## Homo sapiens C-Jun-amino-terminal kinase-interacting protein 3 (MAPK8IP3)

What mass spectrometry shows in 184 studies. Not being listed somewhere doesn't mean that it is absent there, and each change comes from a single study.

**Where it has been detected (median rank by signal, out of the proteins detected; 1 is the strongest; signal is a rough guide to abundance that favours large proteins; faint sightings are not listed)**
* melanoma  rank 440 of 7300 (1 study)
* prefrontal cortex  rank 1100 of 8500 (1 study)
* iPSC-derived neuronal cells  rank 1400 of 7600 (1 study)
* iPSC-derived retinal pigment epithelium  rank 1400 of 7600 (1 study)
* entorhinal cortex  rank 1200 of 4800 (1 study)
* iPSC-derived neural cells  rank 1600 of 8300 (1 study)
* perirhinal cortex  rank 1300 of 4900 (1 study)
* NB1 cells  rank 1700 of 8300 (2 studies, 840 to 2500)
* premotor cortex  rank 1200 of 3700 (1 study)
* cerebral cortex  rank 1500 of 5500 (5 studies, 1400 to 2800)
* CA1 region of hippocampus  rank 1500 of 5300 (1 study)
* induced neurons  rank 1800 of 7600 (3 studies, 700 to 2700)
* head and neck squamous cell carcinoma tumor  rank 2000 of 9200 (1 study)
* substantia nigra  rank 1500 of 5000 (2 studies, 810 to 2200)
* white matter  rank 1300 of 3600 (3 studies, 1300 to 1400)
* hippocampal graft (Homo sapiens with Mus musculus)  rank 2000 of 7600 (1 study)
* iPSC-derived cortical neurons  rank 1700 of 5500 (2 studies, 570 to 2700)
* cortical organoids  rank 1600 of 4900 (3 studies, 1500 to 1700)
* temporal cortex  rank 1600 of 4800 (2 studies, 1400 to 1900)
* hippocampus  rank 1500 of 4200 (3 studies, 1100 to 1700)
* neuroepithelial stem cells  rank 1400 of 3200 (1 study)
* midbrain organoids  rank 1600 of 4400 (2 studies, 1500 to 1700)
* differentiated neurons  rank 1400 of 3200 (1 study)
* medulloblastoma tumor  rank 2500 of 8300 (1 study)
* iPSC-derived midbrain progenitor cells  rank 2300 of 6700 (1 study)
* medulloblastoma  rank 2500 of 7700 (2 studies)
* temporal lobe  rank 1700 of 3800 (1 study)
* occipital cortex  rank 1700 of 3800 (1 study)
* sensorimotor cortex  rank 1600 of 3200 (1 study)
* middle temporal gyrus  rank 1600 of 3200 (1 study)
* brain  rank 2000 of 4700 (5 studies, 1700 to 2400)
* olfactory bulb  rank 1600 of 3000 (2 studies, 1300 to 1900)
* parietal cortex  rank 1800 of 3700 (1 study)
* D283 Med cells  rank 2900 of 9600 (1 study)
* myotubes  rank 2100 of 4800 (1 study)
* motor cortex  rank 1700 of 3000 (1 study)
* heart left ventricle  rank 2600 of 6800 (2 studies, 2500 to 2600)
* cerebellum  rank 1900 of 3700 (3 studies, 1400 to 2200)
* cerebral organoids  rank 2600 of 6500 (6 studies, 2400 to 3400)
* lentoid bodies  rank 3000 of 8700 (1 study)
* iPSC-derived macrophages  rank 3200 of 9100 (1 study)
* dorsolateral prefrontal cortex  rank 1800 of 2800 (1 study)
* dentate gyrus  rank 2300 of 4900 (1 study)
* right atrium  rank 2400 of 5200 (2 studies, 1800 to 3000)
* brainstem  rank 2100 of 4000 (1 study)
* telencephalic organoids  rank 2600 of 5900 (1 study)
* HFFF-TERT fibroblasts (Homo sapiens with Human betaherpesvirus 5)  rank 3000 of 7800 (1 study)
* stem cell-derived cardiomyocyte aggregates  rank 2100 of 4000 (1 study)
* MAST109 cells  rank 3200 of 8700 (1 study)
* KCNR cells  rank 3200 of 8700 (1 study)
* diffuse intrinsic pontine glioma cells  rank 1800 of 2600 (1 study)
* mammary xenograft tumor (Homo sapiens with Mus musculus)  rank 3200 of 8300 (1 study)
* SH-SY5Y cells  rank 3100 of 7500 (9 studies, middle half 2700 to 3300)
* heart  rank 2400 of 4300 (2 studies, 2200 to 2500)
* iPSC-derived dopaminergic neurons  rank 3400 of 8800 (1 study)
* iPSC-derived astrocytes  rank 3100 of 6900 (2 studies, 1800 to 4300)
* neural progenitor cells  rank 3000 of 6700 (2 studies, 2700 to 3400)
* aortic smooth muscle cells  rank 2700 of 5300 (1 study)
* frontal cortex  rank 2300 of 3900 (4 studies, 1400 to 3400)
* BE(2)-C cells  rank 3300 of 7400 (1 study)
* Mast97 cells  rank 3500 of 8700 (1 study)
* glioblastoma  rank 3500 of 8300 (2 studies, 2900 to 4100)
* LGG275 astrocytoma cells  rank 2900 of 5300 (1 study)
* pluripotent stem cell-derived neurons  rank 2500 of 4100 (1 study)
* iPSC-derived neurons  rank 3300 of 6900 (5 studies, 1600 to 4400)
* UT-7 cells  rank 3000 of 5900 (1 study)
* Jurkat cells  rank 3500 of 7700 (2 studies, 2800 to 4300)
* HMy2.C1R cells  rank 3600 of 7700 (1 study)
* double-positive cells  rank 3100 of 5800 (1 study)
* brain organoids (Homo sapiens with Oropouche virus)  rank 2900 of 5200 (1 study)
* left ventricle  rank 3200 of 6200 (3 studies, 3000 to 3400)
* GSC456 glioblastoma stem cells  rank 3400 of 7000 (1 study)
* NCI-H292 cells  rank 3200 of 6000 (1 study)
* neurons  rank 3100 of 5800 (1 study)
* NBL-S cells  rank 2600 of 3900 (1 study)
* WaGa cells (Homo sapiens with Merkel cell polyomavirus)  rank 2800 of 4200 (1 study)
* T-REx-293 cells  rank 4000 of 8900 (1 study)
* neural stem cells  rank 4000 of 8400 (2 studies, 3800 to 4100)
* left atrium  rank 3200 of 5300 (1 study)
* LP-1 cells  rank 3900 of 8100 (1 study)
* cardiac organoids  rank 3500 of 6600 (1 study)
* Merkel cell carcinoma xenograft tumor (Homo sapiens with Mus musculus)  rank 4500 of 11000 (1 study)
* high-grade glioma  rank 3000 of 4600 (1 study)
* iPSC-derived astrocytes (Homo sapiens with JC polyomavirus)  rank 4000 of 7600 (1 study)
* iPSC-derived midbrain dopaminergic neurons  rank 3800 of 6800 (2 studies, 2700 to 4900)
* SEM cells  rank 4100 of 8100 (1 study)
* PSN1 cells  rank 4400 of 8900 (1 study)
* articular chondrocytes  rank 4000 of 7200 (1 study)
* embryoid bodies  rank 4000 of 7200 (1 study)
* HCT116 cells  rank 4100 of 7400 (3 studies, 1400 to 4900)
* SK-N-BE(2) cells  rank 3900 of 6600 (2 studies, 3800 to 3900)
* colorectal cancer organoids  rank 3900 of 6400 (1 study)
* induced pluripotent stem cells  rank 4400 of 8100 (3 studies, 2800 to 5400)
* renal proximal tubular epithelial cells (Homo sapiens with BK polyomavirus)  rank 3900 of 6400 (1 study)
* differentiated neural progenitor cells  rank 3800 of 5900 (1 study)
* HepG2 cells  rank 4500 of 8200 (3 studies, 3000 to 5700)
* renal proximal tubular epithelial cells  rank 4000 of 6400 (1 study)
* NB4 cells  rank 3900 of 6000 (1 study)
* 2-cell embryo  rank 4000 of 6100 (1 study)
* SET-2 cells  rank 3900 of 5900 (1 study)
* myocardium  rank 4000 of 6000 (1 study)
* KBM-7 cells  rank 4500 of 7500 (1 study)
* iPSC-derived myoblasts  rank 4000 of 5700 (1 study)
* choroid plexus organoids  rank 4300 of 6300 (1 study)
* NCI-H929 cells  rank 5000 of 8500 (1 study)
* THP-1 macrophages  rank 4600 of 7100 (1 study)
* prostate cancer organoids  rank 4600 of 7100 (1 study)
* N/TERT-1 keratinocytes  rank 4500 of 6900 (1 study)
* fibroblasts  rank 4700 of 6800 (1 study)
* THP-1 macrophages (Homo sapiens with Vaccinia virus)  rank 4900 of 7200 (1 study)
* iPSC-derived cardiomyocytes  rank 6100 of 11000 (1 study)
* urothelial cells (Homo sapiens with BK polyomavirus)  rank 5100 of 7500 (1 study)
* PC-3 cells  rank 5600 of 9000 (1 study)
* urothelial cells  rank 5200 of 7500 (1 study)
* mesenchymal stem cells  rank 5200 of 7500 (1 study)
* JJN-3 cells  rank 5700 of 8400 (1 study)
* MCF7 cells  rank 6100 of 8900 (1 study)

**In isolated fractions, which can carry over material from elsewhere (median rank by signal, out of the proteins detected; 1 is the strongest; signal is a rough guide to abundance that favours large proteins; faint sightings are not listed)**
* angular gyrus, sarkosyl-insoluble fraction  rank 800 of 7500 (1 study)
* cerebral cortex, synaptoneurosomes  rank 680 of 5400 (1 study)
* fetal cortex cerebroids, soluble ECM fraction  rank 580 of 2800 (1 study)
* fetal cortex cerebroids, insoluble extracellular matrix fraction  rank 660 of 2500 (1 study)
* spinal cord, synaptoneurosomes  rank 1000 of 5500 (1 study)
* brain white matter, myelin  rank 1100 of 4600 (1 study)
* angular gyrus, Sarkosyl-soluble fraction  rank 1100 of 4000 (1 study)

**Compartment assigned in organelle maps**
* cytosol  NCI-H2009 cells, SGBS preadipocytes
* cytosol, including cytoskeleton  HCC827 cells

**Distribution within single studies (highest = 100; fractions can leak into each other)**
* pleura cancer cell lines 100, kidney cancer cell lines 71, ovary cancer cell lines 69, skin cancer cell lines 67, down to biliary tract cancer cell lines 32
* HCC1419 cells 100, MDA-MB-157 cells 36, HCC38 cells 29, HCC1143 cells 26, down to MCF7 cells 20
* COG-LL-355h cells 100, COG-LL-402h cells 85, P12-ICHIKAWA cells 81, MOLT-14 cells 67, down to MN-60 cells 24
* SNU-387 cells 100, HLE cells 69, PLC/PRF/5 cells 49, HLF cells 45, down to HuH-1 cells 20
* SNU-387 cells 100, HLE cells 70, PLC/PRF/5 cells 50, HLF cells 45, down to HuH-1 cells 20
* fractions of neural stem cells: cytosol 100, whole 83, nucleus 44

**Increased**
* gefitinib (48 h) vs untreated, both with control siRNA [human A431 epidermoid carcinoma cells]: 1.3-fold (n=3)
* gefitinib (48 h) vs untreated, both with BCL6 siRNA [human A431 epidermoid carcinoma cells]: 1.4-fold (n=3)
* day 25 vs day 0 of differentiation [human cerebral organoids derived from stem cells]: 1.7-fold (n=4)
* day 43 vs day 0 of differentiation [human cerebral organoids derived from stem cells]: 1.9-fold (n=4)
* day 70 vs day 0 of differentiation [human cerebral organoids derived from stem cells]: 2.1-fold (n=4)
* day 120 vs day 0 of differentiation [human cerebral organoids derived from stem cells]: 2.2-fold (n=4)
* cortical organoids (IDMA medium) vs undifferentiated iPSCs [10-week cortical organoids differentiated from human induced pluripotent stem cells vs human induced pluripotent stem cells (UCLiOO017-A-1 line)]: quantified only in IDMA organoid (n=3)
* cortical organoids (BrainPhys medium) vs undifferentiated iPSCs [10-week cortical organoids differentiated from human induced pluripotent stem cells vs human induced pluripotent stem cells (UCLiOO017-A-1 line)]: quantified only in BrainPhys organoid (n=3)
* 14 days of differentiation (PBS) vs undifferentiated [human neural stem cells differentiated in culture for 14 days vs human neural stem cells in culture]: 2.3-fold (n=3)
* embryoid bodies vs iPSCs [embryoid bodies differentiated from human hi12 iPSCs vs human hi12 induced pluripotent stem cells]: 2.8-fold (n=3)
* embryoid body differentiation vs undifferentiated stem cells [embryoid bodies differentiated from human H9 embryonic stem cells vs human H9 embryonic stem cells]: 2.1-fold (n=3)
* 5 µM FRB44 vs untreated [patient-derived GNS166 glioma stem cells cultured as adherent neural stem cell cultures]: 2.4-fold (n=4)
* 5 µM FRB56 vs untreated [patient-derived GNS166 glioma stem cells cultured as adherent neural stem cell cultures]: 2.7-fold (n=4)
* TGFB1 (10 ng/mL, 48 h) vs untreated [human HCCLM3 hepatocellular carcinoma cells]: 2.5-fold (n=3)
* PHD2 and GSTP1 double knockout vs control [human HT29 colorectal cancer cells]: 3-fold (n=3)
* induced hepatocytes vs iPSCs, both control [induced hepatocytes differentiated from human iPSCs in culture vs human induced pluripotent stem cells]: quantified only in iHep control (n=5)
* Ngn2-induced neurons (18 days) vs hiPSCs [human hiPSC-derived Ngn2-induced neurons vs human hiPSCs]: 7.5-fold (n=2)
* day 2 vs day 0 of neuronal differentiation [H9 human embryonic stem cells differentiating into induced neurons by NGN2 induction]: 1.9-fold (n=2)
* day 4 vs day 0 of neuronal differentiation [H9 human embryonic stem cells differentiating into induced neurons by NGN2 induction]: 3.4-fold (n=2)
* day 6 vs day 0 of neuronal differentiation [H9 human embryonic stem cells differentiating into induced neurons by NGN2 induction]: 4.6-fold (n=2)
* day 8 vs day 0 of neuronal differentiation [H9 human embryonic stem cells differentiating into induced neurons by NGN2 induction]: 6.4-fold (n=2); this study has 2 more such comparisons
* 9 days of differentiation vs undifferentiated iPSCs [human iPSC-derived NGN2-induced glial-free excitatory neurons (igNeurons) differentiated from iPSCs]: quantified only in Day 9 (n=3)
* day 40 neurons vs undifferentiated iPSCs [human iPSC-derived NGN2-induced glial-free excitatory neurons (igNeurons) differentiated from iPSCs]: quantified only in Day 40 (n=3)
* day 7 of neuronal induction vs undifferentiated iPSCs [human iPSC-derived cells carrying doxycycline-inducible NGN2, cultured feeder-free]: 12-fold (n=3)
* day 14 of neuronal induction vs undifferentiated iPSCs [human iPSC-derived cells carrying doxycycline-inducible NGN2, cultured feeder-free]: 15-fold (n=3)
* day 60 vs day 5 of maturation, wild type [human iPSC-derived cardiomyocytes]: 8.5-fold (n=3)
* day 17 of differentiation vs day 0 [human induced pluripotent stem cells differentiated into keratinocytes in culture]: 2.5-fold (n=5)
* day 3 of neuronal differentiation vs undifferentiated iPSCs [human KOLF2.1J iPSCs differentiated into neurons in culture]: 3.6-fold (n=5)
* day 7 of neuronal differentiation vs undifferentiated iPSCs [human KOLF2.1J iPSCs differentiated into neurons in culture]: 7.4-fold (n=5)
* day 10 of neuronal differentiation vs undifferentiated iPSCs [human KOLF2.1J iPSCs differentiated into neurons in culture]: 7.5-fold (n=5)
* day 14 of neuronal differentiation vs undifferentiated iPSCs [human KOLF2.1J iPSCs differentiated into neurons in culture]: 8-fold (n=5); this study has 2 more such comparisons
* day 5 vs day 0 of doxycycline-induced NGN3 differentiation [human NGN3-inducible iPSC-derived neurons (NGN3m line) differentiated in culture]: quantified only in Day 5 (n=3)
* day 5 vs day 3 of doxycycline-induced NGN3 differentiation [human NGN3-inducible iPSC-derived neurons (NGN3m line) differentiated in culture]: 25-fold (n=3)
* day 11 of differentiation vs day 0 iPSCs [human Ff-I01 iPSCs differentiated into hepatocyte-like cells in 2D culture]: 1.4-fold (n=3)
* CDS2 knockout vs control sgRNA [human K562 leukemia cells]: 1.6-fold (n=4)
* differentiation day 2 (48 h) vs proliferating myoblasts (day -1) [immortalized human KM155C25 skeletal muscle satellite cells]: 1.6-fold (n=3)
* differentiation day 3 (72 h) vs proliferating myoblasts (day -1) [immortalized human KM155C25 skeletal muscle satellite cells]: 2.7-fold (n=3)
* differentiation day 4 (96 h) vs proliferating myoblasts (day -1) [immortalized human KM155C25 skeletal muscle satellite cells]: 3.2-fold (n=3)
* day 15 of differentiation vs day 0, wild type [human LUHMES cells differentiated towards neurons in culture]: quantified only in WT day 15 (n=3)
* palbociclib (7 days) vs DMSO, in serum-containing medium [human MDA-MB-231 breast cancer cells]: 1.8-fold (n=2)
* palbociclib (7 days) vs DMSO, serum-free medium for the last 24 h [human MDA-MB-231 breast cancer cells]: 1.9-fold (n=3)
* CHI3L1 overexpression vs empty vector [patient-derived glioblastoma cell lines grown as neurospheres]: 3.1-fold (n=5)
* day 3 vs day 0 of neuronal induction, 2D culture [human ReNcell neural stem cells differentiated into neurons]: 6-fold (n=2)
* day 8 vs day 0 of neuronal induction, 2D culture [human ReNcell neural stem cells differentiated into neurons]: 7-fold (n=2)
* day 18 vs day 0 of neuronal induction, 2D culture [human ReNcell neural stem cells differentiated into neurons]: 6.9-fold (n=2)
* day 3 vs day 0 of neuronal induction, 3D culture [human ReNcell neural stem cells differentiated into neurons]: 2.5-fold (n=2); this study has 2 more such comparisons
* palbociclib 6 days vs 2 days [human RPE1 cells arrested in G1 with palbociclib]: 1.3-fold (n=3)
* differentiated vs undifferentiated, wild type [human SH-SY5Y neuroblastoma cells]: 3.3-fold (n=3)
* differentiation for 10 days vs undifferentiated, wild type [human SH-SY5Y neuroblastoma cells]: 1.6-fold (n=3)
* hypoxia vs normoxia, both at pH 6.4 [human SW1222 colorectal cancer cells]: 3-fold (n=3)
* acidic pH 6.4 vs pH 7.4, both in hypoxia [human SW1222 colorectal cancer cells]: 5.2-fold (n=3)

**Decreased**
* osteogenic induction for 14 days vs growth medium (day 0), mock control cells [human ASC/TERT1 adipose-derived mesenchymal stem cells carrying an empty vector]: 3.7-fold (n=3)
* c9+FTLD-TDP vs healthy control [brain tissue from human donors]: 1.6-fold (n=10)
* SARS-CoV-2 infection vs mock, both vehicle-treated [primary normal human bronchial epithelial cells (NHBE) grown in culture]: quantified only in mock vehicle (n=6)
* YRDC knockdown vs control knockdown, both in high threonine medium [human GSC456 glioblastoma stem cells]: 1.4-fold (n=4)
* MG132 vs DMSO in cysteine-free medium [human HEK293T cells]: 1.6-fold (n=4)
* passage 0 vs day 17 of differentiation [human induced pluripotent stem cells differentiated into keratinocytes in culture]: 1.9-fold (n=5)
* 1000 nM PTN vs untreated [human iPSC-derived microglia-like cells]: 1.8-fold (n=4)
* day 17 of differentiation vs day 0 iPSCs [human Ff-I01 iPSCs differentiated into hepatocyte-like cells in 2D culture]: 2.4-fold (n=2)
* day 21 of differentiation vs day 0 iPSCs [human Ff-I01 iPSCs differentiated into hepatocyte-like cells in 2D culture]: 2.7-fold (n=3)
* MYLIP knockdown vs non-targeting control [lysosomes isolated by Lyso-IP from human K562 CRISPRi cells (total lysosomal extract)]: 1.3-fold (n=3)
* ATP6V1E1 knockdown vs non-targeting control [lysosomes isolated by Lyso-IP from human K562 CRISPRi cells (total lysosomal extract)]: 1.5-fold (n=3)
* hypoxia (1% O2, 48 h) then 5-day normoxic recovery vs normoxia at day 25 [iPSC-derived kidney organoids at day 25 of differentiation]: 1.5-fold (n=4)
* retinoic acid (7 days) vs vehicle [human SH-SY5Y neuroblastoma cells]: quantified only in vehicle 7 d (n=3)

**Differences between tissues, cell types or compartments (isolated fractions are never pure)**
* density fraction 4 (endo-lysosomal-enriched EVs) vs fraction 1 (plasma membrane-enriched EVs) [extracellular vesicles isolated by density gradient from postmortem brain tissue of individuals with Alzheimer's disease]: 1.9-fold higher (n=8)
* HLE cells vs PH5CH hepatocytes [Homo sapiens]: 1.7-fold higher (n=3)
* neurites vs somata, wild-type ZNF804A [Homo sapiens iPSC-derived cortical neurons]: 2.6-fold higher (n=5)
* nucleus vs whole cell input [human neural stem cells]: 1.9-fold lower (n=4)
* nucleus vs cytosol [human neural stem cells]: 2.2-fold lower (n=4)

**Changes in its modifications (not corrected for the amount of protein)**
* S365 phosphorylation (Q9UPT6): CT45 siRNA vs control siRNA, untreated [human 59M ovarian cancer cells]: 3.4-fold lower (n=4)
* S365 phosphorylation (Q9UPT6): CT45 siRNA vs control siRNA, carboplatin [human 59M ovarian cancer cells]: 3.2-fold lower (n=4)
* S365 phosphorylation (Q9UPT6): CRP-XL (10 µg/ml, 5 min) vs resting [washed blood platelets from healthy adult volunteers]: 1.3-fold lower (n=5)
* S365 phosphorylation (Q9UPT6): MRTX1257 (72 h) vs DMSO [human NCI-H358 lung cancer cells]: 1.9-fold higher (n=4)
* S365 phosphorylation (Q9UPT6): Salmonella infection for 2 h vs 30 min [human HCT116 cells]: 1.6-fold higher (n=3)
* S365 phosphorylation (Q9UPT6): DYRK1B-SFB overexpression (doxycycline, 36 h) vs DYRK1B control line [human RPE1 epithelial cells]: 1.4-fold higher (n=2)
* S365 phosphorylation (Q9UPT6): 4 days vs 0 min of differentiation [human pluripotent stem cells differentiating into cerebral organoids]: 2-fold higher (n=4)
* S365 phosphorylation (Q9UPT6): 8 days vs 0 min of differentiation [human pluripotent stem cells differentiating into cerebral organoids]: 5.1-fold higher (n=4)
* S584 phosphorylation (Q9UPT6): 4 days vs 0 min of differentiation [human pluripotent stem cells differentiating into cerebral organoids]: 2.3-fold higher (n=4)
* S584 phosphorylation (Q9UPT6): 8 days vs 0 min of differentiation [human pluripotent stem cells differentiating into cerebral organoids]: 5-fold higher (n=4)
* S585 phosphorylation (Q9UPT6): 10% serum (10 min) vs untreated [human BT-474 cells]: 3.8-fold higher (n=4)
* S585 phosphorylation (Q9UPT6): Salmonella infection (30 min) vs uninfected [human HCT116 cells]: 2.1-fold lower (n=3)
* S585 phosphorylation (Q9UPT6): 4 days vs 0 min of differentiation [human pluripotent stem cells differentiating into cerebral organoids]: 2.2-fold higher (n=4)
* S585 phosphorylation (Q9UPT6): 8 days vs 0 min of differentiation [human pluripotent stem cells differentiating into cerebral organoids]: 4.9-fold higher (n=4)
* T206 phosphorylation (Q9UPT6): CRP-XL (10 µg/ml, 5 min) vs resting [washed blood platelets from healthy adult volunteers]: 2.8-fold higher (n=5)
* T275 phosphorylation (Q9UPT6): 10% serum (10 min) vs untreated [human cardiac myocytes (HCM) in culture]: 22-fold higher (n=4)
* T367 phosphorylation (Q9UPT6): 4 days vs 0 min of differentiation [human pluripotent stem cells differentiating into cerebral organoids]: 2.1-fold higher (n=4)
* T367 phosphorylation (Q9UPT6): 8 days vs 0 min of differentiation [human pluripotent stem cells differentiating into cerebral organoids]: 4.7-fold higher (n=4)